**ARID1A co-immunoprecipitation from human UROtsa urothelial cells versus IgG control**

UROtsa is a normal-like human urothelial cell line derived from a primary culture and immortalized with SV40 large T antigen. ARID1A is a DNA-binding subunit of the canonical BAF (SWI/SNF) chromatin-remodelling complex and is frequently mutated in bladder cancer. Its binding partners were captured by immunoprecipitation with an ARID1A antibody and compared against a rabbit isotype IgG control.

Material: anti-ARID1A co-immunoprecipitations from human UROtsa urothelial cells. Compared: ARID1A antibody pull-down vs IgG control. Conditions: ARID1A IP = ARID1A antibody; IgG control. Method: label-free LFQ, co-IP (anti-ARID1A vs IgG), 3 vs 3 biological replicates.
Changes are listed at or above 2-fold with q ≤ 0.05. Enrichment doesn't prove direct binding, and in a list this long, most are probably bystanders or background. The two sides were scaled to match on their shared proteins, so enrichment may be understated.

Of 1250 proteins tested, 317 were enriched.

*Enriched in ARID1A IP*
SMARCD1 (SWI/SNF-related matrix-associated actin-dependent regulator of chromatin subfamily D member 1): 3600×, 3/3 agree, q=7e-06; BCS1L (Mitochondrial chaperone BCS1): 1500×, 3/3 agree, q=7e-06; SMARCD2 (SWI/SNF-related matrix-associated actin-dependent regulator of chromatin subfamily D member 2): 1400×, 3/3 agree, q=7e-06; IRF2BP1 (Interferon regulatory factor 2-binding protein 1): 1300×, 3/3 agree, q=1e-05; DPF2 (Zinc finger protein ubi-d4): 1200×, 3/3 agree, q=2e-05; SMARCE1 (SWI/SNF-related matrix-associated actin-dependent regulator of chromatin subfamily E member 1): 1000×, 3/3 agree, q=1e-05; ARID1A (AT-rich interactive domain-containing protein 1A): 790×, 3/3 agree, q=1e-05; SMN1 (Survival motor neuron protein): 770×, 3/3 agree, q=0.0001; DDX20 (Probable ATP-dependent RNA helicase DDX20): 660×, 3/3 agree, q=1e-05; SMARCB1 (SWI/SNF-related matrix-associated actin-dependent regulator of chromatin subfamily B member 1): 610×, 3/3 agree, q=0.0002; SMARCA2 (SWI/SNF-related matrix-associated actin-dependent regulator of chromatin subfamily A member 2): 540×, 3/3 agree, q=3e-05; PQBP1 (Polyglutamine-binding protein 1): 470×, 3/3 agree, q=6e-05; SMARCC1 (SWI/SNF complex subunit SMARCC1): 430×, 3/3 agree, q=5e-05; KIAA1217 (Sickle tail protein homolog): 420×, 3/3 agree, q=5e-05; CEP170 (Centrosomal protein of 170 kDa): 370×, 3/3 agree, q=0.0001; PYCR2 (Pyrroline-5-carboxylate reductase 2): 230×, 3/3 agree, q=1e-05; PYCR1 (Pyrroline-5-carboxylate reductase 1, mitochondrial): 220×, 3/3 agree, q=2e-05; SMARCA4 (SWI/SNF-related matrix-associated actin-dependent regulator of chromatin subfamily A member 4): 210×, 3/3 agree, q=2e-05; SMARCC2 (SWI/SNF complex subunit SMARCC2): 200×, 3/3 agree, q=1e-05; STOML2 (Stomatin-like protein 2, mitochondrial): 150×, 3/3 agree, q=2e-05; WBP11 (WW domain-binding protein 11): 150×, 3/3 agree, q=1e-05; TJP2 (Tight junction protein 2): 140×, 3/3 agree, q=1e-05; GEMIN6 (Gem-associated protein 6): 140×, 3/3 agree, q=2e-05.
HNRNPM (Heterogeneous nuclear ribonucleoprotein M): 130×, 3/3 agree, q=3e-05; SS18 (Protein SSXT): 120×, 3/3 agree, q=0.0004; IRF2BPL (Probable E3 ubiquitin-protein ligase IRF2BPL): 87×, 3/3 agree, q=0.0001; NUDT5 (ADP-sugar pyrophosphatase): 73×, 3/3 agree, q=5e-05; GEMIN4 (Gem-associated protein 4): 68×, 3/3 agree, q=0.0001; ACTL6A (Actin-like protein 6A): 48×, 3/3 agree, q=4e-05; TJP1 (Tight junction protein 1): 42×, 3/3 agree, q=6e-05; EBNA1BP2 (Probable rRNA-processing protein EBP2): 41×, 3/3 agree, q=0.0003; CEP131 (Centrosomal protein of 131 kDa): 37×, 3/3 agree, q=0.0003; IRF2BP2 (Interferon regulatory factor 2-binding protein 2): 34×, 3/3 agree, q=3e-05; KCTD10 (BTB/POZ domain-containing adapter for CUL3-mediated RhoA degradation protein 3): 34×, 3/3 agree, q=0.0007; ADAR (Double-stranded RNA-specific adenosine deaminase): 31×, 3/3 agree, q=0.0003; PWP1 (Periodic tryptophan protein 1 homolog): 28×, 3/3 agree, q=3e-05; P3H1 (Prolyl 3-hydroxylase 1): 25×, 3/3 agree, q=0.0001; DDX21 (Nucleolar RNA helicase 2): 25×, 3/3 agree, q=0.0002; IFI16 (Gamma-interferon-inducible protein 16): 22×, 3/3 agree, q=0.0006; RPL14 (Large ribosomal subunit protein eL14): 21×, 3/3 agree, q=0.0001; RBM14 (RNA-binding protein 14): 19×, 3/3 agree, q=0.001; MTDH (Protein LYRIC): 19×, 3/3 agree, q=0.0004; WRNIP1 (ATPase WRNIP1): 17×, 3/3 agree, q=0.0008; DHX9 (ATP-dependent RNA helicase A): 16×, 3/3 agree, q=0.001; MARK2 (Serine/threonine-protein kinase MARK2): 16×, 3/3 agree, q=0.0008; ZC3HAV1 (Zinc finger CCCH-type antiviral protein 1): 14×, 3/3 agree, q=0.0005.
NMT1 (Glycylpeptide N-tetradecanoyltransferase 1): 14×, 3/3 agree, q=0.0003; MYOF (Myoferlin): 14×, 3/3 agree, q=0.0008; RPL4 (Large ribosomal subunit protein uL4): 13×, 3/3 agree, q=0.0003; STRAP (Serine-threonine kinase receptor-associated protein): 13×, 3/3 agree, q=0.0003; RPL30 (Large ribosomal subunit protein eL30): 12×, 3/3 agree, q=0.0008; H1-10 (Histone H1.10): 12×, 3/3 agree, q=0.0002; RPLP2 (Large ribosomal subunit protein P2): 12×, 3/3 agree, q=0.0004; SNRNP70 (U1 small nuclear ribonucleoprotein 70 kDa): 12×, 3/3 agree, q=0.0007; RPL6 (Large ribosomal subunit protein eL6): 12×, 3/3 agree, q=0.0004; H1-3 (Histone H1.3): 12×, 3/3 agree, q=0.0003; BRIX1 (Ribosome biogenesis protein BRX1 homolog): 12×, 3/3 agree, q=0.0008; RPL29 (Large ribosomal subunit protein eL29): 12×, 3/3 agree, q=0.0005; RPS23 (Small ribosomal subunit protein uS12): 11×, 3/3 agree, q=0.0003; RPL7 (Large ribosomal subunit protein uL30): 11×, 3/3 agree, q=0.001; RPLP0/RPLP0P6 (Large ribosomal subunit protein uL10): 11×, 3/3 agree, q=0.0008; FTSJ3 (pre-rRNA 2'-O-ribose RNA methyltransferase FTSJ3): 11×, 3/3 agree, q=0.001; RPL21 (Large ribosomal subunit protein eL21): 11×, 3/3 agree, q=0.0003; RPL5 (Large ribosomal subunit protein uL18): 10×, 3/3 agree, q=0.002; TBL2 (Transducin beta-like protein 2): 10×, 3/3 agree, q=0.003; TOP1 (DNA topoisomerase 1): 10×, 3/3 agree, q=0.0001; P3H2 (Prolyl 3-hydroxylase 2): 10×, 3/3 agree, q=0.0009; CHLSN (Protein cholesin): 10×, 3/3 agree, q=0.001; GPHN (Gephyrin): 10×, 3/3 agree, q=0.0003.
RPL8 (Large ribosomal subunit protein uL2): 10×, 3/3 agree, q=0.001; RPL7A (Large ribosomal subunit protein eL8): 10×, 3/3 agree, q=0.002; RRP1B (Ribosomal RNA processing protein 1 homolog B): 10×, 3/3 agree, q=0.0008; NOP2 (28S rRNA (cytosine(4447)-C(5))-methyltransferase): 9.9×, 3/3 agree, q=0.0003; RPL13 (Large ribosomal subunit protein eL13): 9.7×, 3/3 agree, q=0.0009; MAP7D1 (MAP7 domain-containing protein 1): 9.5×, 3/3 agree, q=0.0002; C8orf33 (UPF0488 protein C8orf33): 9.5×, 3/3 agree, q=0.007; RPL12 (Large ribosomal subunit protein uL11): 9.5×, 3/3 agree, q=0.0005; RPS8 (Small ribosomal subunit protein eS8): 9.5×, 3/3 agree, q=0.001; CDC5L (Cell division cycle 5-like protein): 9.3×, 3/3 agree, q=0.0009; RPL18 (Large ribosomal subunit protein eL18): 9.3×, 3/3 agree, q=0.0003; MKI67 (Proliferation marker protein Ki-67): 9.2×, 3/3 agree, q=0.001; RPS7 (Small ribosomal subunit protein eS7): 9.2×, 3/3 agree, q=0.003; RPS4X (Small ribosomal subunit protein eS4, X isoform): 9×, 3/3 agree, q=0.0008; RPL27 (Large ribosomal subunit protein eL27): 9×, 3/3 agree, q=0.0006; DYNLL1 (Dynein light chain 1, cytoplasmic): 8.8×, 3/3 agree, q=0.0005; POLR1E (DNA-directed RNA polymerase I subunit RPA49): 8.6×, 3/3 agree, q=0.003; GNL2 (Nucleolar GTP-binding protein 2): 8.6×, 3/3 agree, q=0.002; RPL9 (Large ribosomal subunit protein uL6): 8.5×, 3/3 agree, q=0.0008; RPL27A (Large ribosomal subunit protein uL15): 8.5×, 3/3 agree, q=0.0005; PRPF19 (Pre-mRNA-processing factor 19): 8.5×, 3/3 agree, q=0.002; RPL28 (Large ribosomal subunit protein eL28): 8.3×, 3/3 agree, q=0.0005; POLR1G (DNA-directed RNA polymerase I subunit RPA34): 8.3×, 3/3 agree, q=0.001.
KPNA3 (Importin subunit alpha-4): 8.1×, 3/3 agree, q=0.003; EIF2AK2 (Interferon-induced, double-stranded RNA-activated protein kinase): 8.1×, 3/3 agree, q=0.0005; SRSF5 (Serine/arginine-rich splicing factor 5): 8×, 3/3 agree, q=0.002; STAU1 (Double-stranded RNA-binding protein Staufen homolog 1): 8×, 3/3 agree, q=0.002; RPL10A (Large ribosomal subunit protein uL1): 7.9×, 3/3 agree, q=0.002; RPL32 (Large ribosomal subunit protein eL32): 7.8×, 3/3 agree, q=0.0008; TOP3B (DNA topoisomerase 3-beta-1): 7.8×, 3/3 agree, q=0.007; SNRPN/SNRPB (Small nuclear ribonucleoprotein-associated protein N): 7.7×, 3/3 agree, q=0.001; DNAJA3 (DnaJ homolog subfamily A member 3, mitochondrial): 7.6×, 3/3 agree, q=0.03; RPL34 (Large ribosomal subunit protein eL34): 7.5×, 3/3 agree, q=0.001; RPL3 (Large ribosomal subunit protein uL3): 7.5×, 3/3 agree, q=0.0007; DDX5 (Probable ATP-dependent RNA helicase DDX5): 7.3×, 3/3 agree, q=0.001; MYBBP1A (Myb-binding protein 1A): 7.3×, 3/3 agree, q=0.0003; RPL15 (Large ribosomal subunit protein eL15): 7.2×, 3/3 agree, q=0.0005; RFC1 (Replication factor C subunit 1): 7.1×, 3/3 agree, q=0.002; RPL35A (Large ribosomal subunit protein eL33): 7×, 3/3 agree, q=0.0006; MRTO4 (mRNA turnover protein 4 homolog): 6.9×, 3/3 agree, q=0.0007; HNRNPUL1 (Heterogeneous nuclear ribonucleoprotein U-like protein 1): 6.9×, 3/3 agree, q=0.002; RBM39 (RNA-binding protein 39): 6.8×, 3/3 agree, q=0.002; SNAPIN (SNARE-associated protein Snapin): 6.7×, 3/3 agree, q=0.0008; DDX24 (ATP-dependent RNA helicase DDX24): 6.7×, 3/3 agree, q=0.0005; RPL17 (Large ribosomal subunit protein uL22): 6.7×, 3/3 agree, q=0.0007; RPS6 (Small ribosomal subunit protein eS6): 6.7×, 3/3 agree, q=0.003.
RPL36AL (Ribosomal protein eL42-like): 6.7×, 3/3 agree, q=0.0002; DDX18 (ATP-dependent RNA helicase DDX18): 6.6×, 3/3 agree, q=0.004; RPL10 (Large ribosomal subunit protein uL16): 6.6×, 3/3 agree, q=0.002; YME1L1 (ATP-dependent zinc metalloprotease YME1L1): 6.5×, 3/3 agree, q=0.02; PHF6 (PHD finger protein 6): 6.4×, 3/3 agree, q=0.003; NIFK (MKI67 FHA domain-interacting nucleolar phosphoprotein): 6.4×, 3/3 agree, q=0.002; RPL11 (Large ribosomal subunit protein uL5): 6.4×, 3/3 agree, q=0.0006; TIMM13 (Mitochondrial import inner membrane translocase subunit Tim13): 6.4×, 3/3 agree, q=0.002; RPS26/RPS26P11 (Small ribosomal subunit protein eS26): 6.4×, 3/3 agree, q=0.004; RPL23A (Large ribosomal subunit protein uL23): 6.3×, 3/3 agree, q=0.0004; RPL13A (Large ribosomal subunit protein uL13): 6.3×, 3/3 agree, q=0.009; RPL26 (Large ribosomal subunit protein uL24): 6.2×, 3/3 agree, q=0.001; SRSF6 (Serine/arginine-rich splicing factor 6): 6.2×, 3/3 agree, q=0.0005; RPS2 (Small ribosomal subunit protein uS5): 6.2×, 3/3 agree, q=0.002; RPL36 (Large ribosomal subunit protein eL36): 6.2×, 3/3 agree, q=0.005; SPATS2L (SPATS2-like protein): 6.1×, 3/3 agree, q=0.003; NONO (Non-POU domain-containing octamer-binding protein): 6×, 3/3 agree, q=0.002; C11orf98 (Uncharacterized protein C11orf98): 6×, 3/3 agree, q=0.003; NOP16 (Nucleolar protein 16): 6×, 3/3 agree, q=0.01; RPL18A (Large ribosomal subunit protein eL20): 6×, 3/3 agree, q=0.001; ECT2 (Protein ECT2): 6×, 3/3 agree, q=0.003; EIF2S3/EIF2S3B (Eukaryotic translation initiation factor 2 subunit 3): 5.9×, 3/3 agree, q=0.004; MRPL11 (Large ribosomal subunit protein uL11m): 5.7×, 3/3 agree, q=0.0005.
ELOA (Elongin-A): 5.6×, 3/3 agree, q=0.003; SNRPD3 (Small nuclear ribonucleoprotein Sm D3): 5.6×, 2/2 agree, q=0.002; FBL (rRNA 2'-O-methyltransferase fibrillarin): 5.6×, 3/3 agree, q=0.003; HP1BP3 (Heterochromatin protein 1-binding protein 3): 5.6×, 3/3 agree, q=0.001; GTF3C2 (General transcription factor 3C polypeptide 2): 5.5×, 3/3 agree, q=0.04; LIG3 (DNA ligase 3): 5.4×, 3/3 agree, q=0.004; RPS13 (Small ribosomal subunit protein uS15): 5.4×, 3/3 agree, q=0.001; RPS11 (Small ribosomal subunit protein uS17): 5.4×, 3/3 agree, q=0.001; NPM1 (Nucleophosmin): 5.3×, 3/3 agree, q=0.003; EXOSC7 (Exosome complex component RRP42): 5.2×, 3/3 agree, q=0.008; RPL22 (Large ribosomal subunit protein eL22): 5.2×, 3/3 agree, q=0.002; SMARCA5 (SWI/SNF-related matrix-associated actin-dependent regulator of chromatin subfamily A member 5): 5.1×, 3/3 agree, q=0.01; ADNP (Activity-dependent neuroprotector homeobox protein): 5.1×, 3/3 agree, q=0.003; FXR2 (RNA-binding protein FXR2): 5.1×, 3/3 agree, q=0.003; RPL19 (Large ribosomal subunit protein eL19): 5.1×, 3/3 agree, q=0.001; RRBP1 (Ribosome-binding protein 1): 4.9×, 3/3 agree, q=0.0009; DDX47 (Probable ATP-dependent RNA helicase DDX47): 4.9×, 3/3 agree, q=0.008; NCL (Nucleolin): 4.9×, 3/3 agree, q=0.002; ILF3 (Interleukin enhancer-binding factor 3): 4.8×, 3/3 agree, q=0.002; RSL1D1 (Ribosomal L1 domain-containing protein 1): 4.8×, 3/3 agree, q=0.01; ILF2 (Interleukin enhancer-binding factor 2): 4.8×, 3/3 agree, q=0.004; RPL26L1 (Ribosomal protein uL24-like): 4.7×, 2/2 agree, q=0.01; RPS3A (Small ribosomal subunit protein eS1): 4.7×, 3/3 agree, q=0.005.
SRPK1 (SRSF protein kinase 1): 4.7×, 3/3 agree, q=0.007; RPL31 (Large ribosomal subunit protein eL31): 4.7×, 3/3 agree, q=0.001; DHX30 (ATP-dependent RNA helicase DHX30): 4.6×, 3/3 agree, q=0.009; RPS15 (Small ribosomal subunit protein uS19): 4.6×, 3/3 agree, q=0.0003; RPL24 (Large ribosomal subunit protein eL24): 4.6×, 3/3 agree, q=0.002; SRP9 (Signal recognition particle 9 kDa protein): 4.6×, 3/3 agree, q=0.005; DECR1 (2,4-dienoyl-CoA reductase [(3E)-enoyl-CoA-producing], mitochondrial): 4.5×, 3/3 agree, q=0.008; SFPQ (Splicing factor, proline- and glutamine-rich): 4.5×, 3/3 agree, q=0.002; HNRNPU (Heterogeneous nuclear ribonucleoprotein U): 4.5×, 3/3 agree, q=0.002; SRP14 (Signal recognition particle 14 kDa protein): 4.5×, 3/3 agree, q=0.002; SRRM2 (Serine/arginine repetitive matrix protein 2): 4.5×, 3/3 agree, q=0.006; RPS24 (Small ribosomal subunit protein eS24): 4.4×, 3/3 agree, q=0.01; RIOX2 (Ribosomal oxygenase 2): 4.4×, 3/3 agree, q=0.03; ASPH (Aspartyl/asparaginyl beta-hydroxylase): 4.4×, 3/3 agree, q=0.004; GRIPAP1 (GRIP1-associated protein 1): 4.4×, 3/3 agree, q=0.004; TSR1 (Pre-rRNA-processing protein TSR1 homolog): 4.3×, 3/3 agree, q=0.008; HNRNPA3 (Heterogeneous nuclear ribonucleoprotein A3): 4.3×, 3/3 agree, q=0.003; SOX2/SOX21/SOX1/… (Transcription factor SOX-2): 4.3×, 3/3 agree, q=0.007; GTF3C5 (General transcription factor 3C polypeptide 5): 4.3×, 3/3 agree, q=0.02; UPF1 (Regulator of nonsense transcripts 1): 4.2×, 3/3 agree, q=0.004; BAZ1A (Bromodomain adjacent to zinc finger domain protein 1A): 4.2×, 3/3 agree, q=0.03; DDX17 (Probable ATP-dependent RNA helicase DDX17): 4.1×, 3/3 agree, q=0.002; RPS15A (Small ribosomal subunit protein uS8): 4.1×, 3/3 agree, q=0.004.
EIF2S2 (Eukaryotic translation initiation factor 2 subunit 2): 4×, 3/3 agree, q=0.004; DDX3X/DDX3Y (ATP-dependent RNA helicase DDX3X): 4×, 3/3 agree, q=0.002; SERBP1 (SERPINE1 mRNA-binding protein 1): 4×, 3/3 agree, q=0.002; IGF2BP2 (Insulin-like growth factor 2 mRNA-binding protein 2): 3.9×, 3/3 agree, q=0.006; FXR1 (RNA-binding protein FXR1): 3.9×, 3/3 agree, q=0.01; RPS9 (Small ribosomal subunit protein uS4): 3.9×, 3/3 agree, q=0.002; HNRNPF (Heterogeneous nuclear ribonucleoprotein F): 3.8×, 3/3 agree, q=0.004; HNRNPA1/HNRNPA1L2 (Heterogeneous nuclear ribonucleoprotein A1): 3.8×, 3/3 agree, q=0.003; TFAM (Transcription factor A, mitochondrial): 3.8×, 3/3 agree, q=0.004; ABCF1 (ATP-binding cassette sub-family F member 1): 3.8×, 3/3 agree, q=0.002; TUT7 (Terminal uridylyltransferase 7): 3.8×, 3/3 agree, q=0.02; MARK3 (MAP/microtubule affinity-regulating kinase 3): 3.8×, 3/3 agree, q=0.002; YBX3 (Y-box-binding protein 3): 3.7×, 3/3 agree, q=0.01; SNRPD2 (Small nuclear ribonucleoprotein Sm D2): 3.7×, 3/3 agree, q=0.004; SART1 (U4/U6.U5 tri-snRNP-associated protein 1): 3.6×, 3/3 agree, q=0.01; SRSF3 (Serine/arginine-rich splicing factor 3): 3.6×, 3/3 agree, q=0.0008; KPNA1 (Importin subunit alpha-5): 3.6×, 3/3 agree, q=0.03; DHX36 (ATP-dependent DNA/RNA helicase DHX36): 3.6×, 3/3 agree, q=0.03; EXOSC1 (Exosome complex component CSL4): 3.6×, 2/2 agree, q=0.006; RPS3 (Small ribosomal subunit protein uS3): 3.5×, 3/3 agree, q=0.02; KIF2A (Kinesin-like protein KIF2A): 3.5×, 3/3 agree, q=0.005; EXOSC10 (Exosome complex component 10): 3.5×, 3/3 agree, q=0.003; PARP1 (Poly [ADP-ribose] polymerase 1): 3.5×, 3/3 agree, q=0.004.
CAT (Catalase): 3.5×, 3/3 agree, q=0.004; FHOD1 (FH1/FH2 domain-containing protein 1): 3.5×, 3/3 agree, q=0.01; RPS14 (Small ribosomal subunit protein uS11): 3.4×, 3/3 agree, q=0.007; LRRC8A (Volume-regulated anion channel subunit LRRC8A): 3.4×, 3/3 agree, q=0.03; U2AF2 (Splicing factor U2AF 65 kDa subunit): 3.4×, 3/3 agree, q=0.009; KPNA4 (Importin subunit alpha-3): 3.4×, 3/3 agree, q=0.004; PURA (Transcriptional activator protein Pur-alpha): 3.4×, 3/3 agree, q=0.04; ATAD3A (ATPase family AAA domain-containing protein 3A): 3.4×, 3/3 agree, q=0.02; RPS25 (Small ribosomal subunit protein eS25): 3.3×, 3/3 agree, q=0.01; MTREX (Exosome RNA helicase MTR4): 3.3×, 3/3 agree, q=0.01; CAMSAP2 (Calmodulin-regulated spectrin-associated protein 2): 3.3×, 3/3 agree, q=0.02; LAMC2 (Laminin subunit gamma-2): 3.3×, 3/3 agree, q=0.01; IGF2BP3 (Insulin-like growth factor 2 mRNA-binding protein 3): 3.3×, 3/3 agree, q=0.03; NHSL3 (NHS-like protein 3): 3.3×, 3/3 agree, q=0.007; EIF2S1 (Eukaryotic translation initiation factor 2 subunit 1): 3.3×, 3/3 agree, q=0.02; RPL38 (Large ribosomal subunit protein eL38): 3.2×, 3/3 agree, q=0.007; PABPC4 (Polyadenylate-binding protein 4): 3.2×, 3/3 agree, q=0.04; FAM120A (Constitutive coactivator of PPAR-gamma-like protein 1): 3.2×, 3/3 agree, q=0.02; SF3B3 (Splicing factor 3B subunit 3): 3.2×, 2/2 agree, q=0.02; ZCCHC8 (Zinc finger CCHC domain-containing protein 8): 3.1×, 3/3 agree, q=0.02; RPL23 (Large ribosomal subunit protein uL14): 3.1×, 3/3 agree, q=0.01; LUC7L2 (Putative RNA-binding protein Luc7-like 2): 3.1×, 3/3 agree, q=0.009; RPS16 (Small ribosomal subunit protein uS9): 3×, 3/3 agree, q=0.01.
LOXL4 (Lysyl oxidase homolog 4): 3×, 3/3 agree, q=0.009; CSNK1A1 (Casein kinase I isoform alpha): 3×, 3/3 agree, q=0.03; KIF23 (Kinesin-like protein KIF23): 3×, 3/3 agree, q=0.03; TRIP12 (E3 ubiquitin-protein ligase TRIP12): 3×, 3/3 agree, q=0.01; ELAVL1 (ELAV-like protein 1): 3×, 3/3 agree, q=0.04; TBL1XR1 (F-box-like/WD repeat-containing protein TBL1XR1): 2.9×, 3/3 agree, q=0.03; CAVIN1 (Caveolae-associated protein 1): 2.9×, 3/3 agree, q=0.01; RPS19 (Small ribosomal subunit protein eS19): 2.9×, 3/3 agree, q=0.01; HNRNPUL2 (Heterogeneous nuclear ribonucleoprotein U-like protein 2): 2.9×, 3/3 agree, q=0.008; POP1 (Ribonucleases P/MRP protein subunit POP1): 2.8×, 3/3 agree, q=0.04; RPS17 (Small ribosomal subunit protein eS17): 2.8×, 3/3 agree, q=0.007; LARP4 (La-related protein 4): 2.8×, 3/3 agree, q=0.007; PELP1 (Proline-, glutamic acid- and leucine-rich protein 1): 2.8×, 3/3 agree, q=0.04; HNRNPA0 (Heterogeneous nuclear ribonucleoprotein A0): 2.7×, 3/3 agree, q=0.02; NSUN2 (RNA cytosine C(5)-methyltransferase NSUN2): 2.7×, 3/3 agree, q=0.01; PABPC1 (Polyadenylate-binding protein 1): 2.7×, 3/3 agree, q=0.02; PKP2 (Plakophilin-2): 2.7×, 3/3 agree, q=0.02; RBM27 (RNA-binding protein 27): 2.7×, 3/3 agree, q=0.02; LARP1 (La-related protein 1): 2.6×, 3/3 agree, q=0.009; RPS20 (Small ribosomal subunit protein uS10): 2.6×, 3/3 agree, q=0.01; WDR77 (Methylosome protein WDR77): 2.6×, 3/3 agree, q=0.03; HNRNPA2B1 (Heterogeneous nuclear ribonucleoproteins A2/B1): 2.6×, 3/3 agree, q=0.02; KPNA2 (Importin subunit alpha-1): 2.6×, 3/3 agree, q=0.01.
YBX1 (Y-box-binding protein 1): 2.6×, 3/3 agree, q=0.04; AFAP1L2 (Actin filament-associated protein 1-like 2): 2.5×, 3/3 agree, q=0.02; PRRC2A (Protein PRRC2A): 2.5×, 3/3 agree, q=0.03; HNRNPH1 (Heterogeneous nuclear ribonucleoprotein H): 2.5×, 3/3 agree, q=0.02; LUZP1 (Leucine zipper protein 1): 2.5×, 3/3 agree, q=0.02; CHD4/CHD5 (Chromodomain-helicase-DNA-binding protein 4): 2.4×, 3/3 agree, q=0.04; EIF5B (Eukaryotic translation initiation factor 5B): 2.4×, 3/3 agree, q=0.02; POLDIP3 (Polymerase delta-interacting protein 3): 2.4×, 3/3 agree, q=0.05; EIF2A (Eukaryotic translation initiation factor 2A): 2.4×, 3/3 agree, q=0.04; SYNCRIP (Heterogeneous nuclear ribonucleoprotein Q): 2.3×, 3/3 agree, q=0.04; CSNK2B (Casein kinase II subunit beta): 2.3×, 3/3 agree, q=0.02; XRCC1 (DNA repair protein XRCC1): 2.3×, 3/3 agree, q=0.03; TRIM28 (Transcription intermediary factor 1-beta): 2.3×, 3/3 agree, q=0.03; HNRNPAB (Heterogeneous nuclear ribonucleoprotein A/B): 2.3×, 3/3 agree, q=0.02; MAP7 (Ensconsin): 2.3×, 3/3 agree, q=0.04; RPS27 (Small ribosomal subunit protein eS27): 2.3×, 3/3 agree, q=0.02; RPS18 (Small ribosomal subunit protein uS13): 2.2×, 3/3 agree, q=0.04; MRPS22 (Small ribosomal subunit protein mS22): 2.2×, 3/3 agree, q=0.02; HCFC1 (Host cell factor 1): 2.2×, 3/3 agree, q=0.03; EWSR1 (RNA-binding protein EWS): 2.2×, 3/3 agree, q=0.05; CKAP4 (Cytoskeleton-associated protein 4): 2.2×, 3/3 agree, q=0.04; HSPA1B/HSPA1A (Heat shock 70 kDa protein 1B): 2.1×, 3/3 agree, q=0.04; CPSF6 (Cleavage and polyadenylation specificity factor subunit 6): 2.1×, 3/3 agree, q=0.03.
UBTF (Nucleolar transcription factor 1): 2.1×, 3/3 agree, q=0.05; HNRNPR (Heterogeneous nuclear ribonucleoprotein R): 2.1×, 3/3 agree, q=0.04; SRSF1 (Serine/arginine-rich splicing factor 1): 2.1×, 3/3 agree, q=0.009; PTBP1 (Polypyrimidine tract-binding protein 1): 2×, 3/3 agree, q=0.02; PSMB4 (Proteasome subunit beta type-4): 2×, 3/3 agree, q=0.02; RFC4 (Replication factor C subunit 4): 2×, 3/3 agree, q=0.05; RPS10/RPS10P5 (Small ribosomal subunit protein eS10): 2×, 3/3 agree, q=0.04; HMGA1 (High mobility group protein HMG-I/HMG-Y): 2×, 3/3 agree, q=0.02.

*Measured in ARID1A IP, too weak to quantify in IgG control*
SEPSECS (O-phosphoseryl-tRNA(Sec) selenium transferase): 3/3 replicates; BCL7B (B-cell CLL/lymphoma 7 protein family member B): 3/3 replicates; GEMIN8 (Gem-associated protein 8): 3/3 replicates; GEMIN2 (Gem-associated protein 2): 3/3 replicates; GEMIN7 (Gem-associated protein 7): 3/3 replicates; MINDY4 (Probable ubiquitin carboxyl-terminal hydrolase MINDY-4): 3/3 replicates; DPF1 (Zinc finger protein neuro-d4): 3/3 replicates; MAP3K4 (Mitogen-activated protein kinase kinase kinase 4): 3/3 replicates; SS18L1 (Calcium-responsive transactivator): 3/3 replicates; KNOP1 (Lysine-rich nucleolar protein 1): 3/3 replicates; UIMC1 (BRCA1-A complex subunit RAP80): 3/3 replicates; NIN (Ninein): 3/3 replicates; GRSF1 (G-rich sequence factor 1): 3/3 replicates; LRP6 (Low-density lipoprotein receptor-related protein 6): 3/3 replicates; ITPKC (Inositol-trisphosphate 3-kinase C): 3/3 replicates; VAT1 (Synaptic vesicle membrane protein VAT-1 homolog): 3/3 replicates; TIMM8B (Mitochondrial import inner membrane translocase subunit Tim8 B): 3/3 replicates; CCDC86 (Coiled-coil domain-containing protein 86): 3/3 replicates; BACH1 (Transcription regulator protein BACH1): 3/3 replicates; SPATS2 (Spermatogenesis-associated serine-rich protein 2): 3/3 replicates; TRMT1L (tRNA (guanine(27)-N(2))-dimethyltransferase): 3/3 replicates; GNL3 (Guanine nucleotide-binding protein-like 3): 3/3 replicates; PUM3 (Pumilio homolog 3): 3/3 replicates; MRPS12 (Small ribosomal subunit protein uS12m): 3/3 replicates; EXOSC8 (Exosome complex component RRP43): 3/3 replicates; NMNAT1 (Nicotinamide/nicotinic acid mononucleotide adenylyltransferase 1): 3/3 replicates; RRP7A (Ribosomal RNA-processing protein 7 homolog A): 3/3 replicates; NAT10 (RNA cytidine acetyltransferase): 3/3 replicates; CLASP1 (CLIP-associating protein 1): 3/3 replicates; TARBP2 (RISC-loading complex subunit TARBP2): 3/3 replicates.
NSUN5 (28S rRNA (cytosine-C(5))-methyltransferase): 3/3 replicates; TDRD3 (Tudor domain-containing protein 3): 3/3 replicates; KIFC1 (Kinesin-like protein KIFC1): 3/3 replicates.

Nearly the whole canonical BAF complex co-precipitates with ARID1A, including SMARCA4, SMARCA2, SMARCB1, SMARCC1, SMARCC2, SMARCD1, SMARCD2, SMARCE1, ACTL6A, DPF2, SS18 and BCL7B. A second clear group is the SMN complex, with SMN1, DDX20 and GEMIN2, 4, 6, 7 and 8, which assembles spliceosomal snRNPs. A few enriched proteins outside these complexes, such as CEP170, PYCR1/PYCR2, STOML2 and TJP2, could reflect antibody cross-reactivity.